**LOC100819819 AAA+ ATPase domain-containing protein in Glycine max**

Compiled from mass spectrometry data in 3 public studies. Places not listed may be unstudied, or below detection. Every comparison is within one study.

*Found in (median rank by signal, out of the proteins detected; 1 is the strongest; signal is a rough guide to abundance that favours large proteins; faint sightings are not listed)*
• miso (microbial community with Glycine max) — no. 280 of 1200 (1 study)
• root — no. 710 of 5500 (1 study)
• leaf — no. 490 of 1900 (1 study)
• tofu — no. 570 of 1300 (1 study)
• tempeh (microbial community with Glycine max) — no. 660 of 1100 (1 study)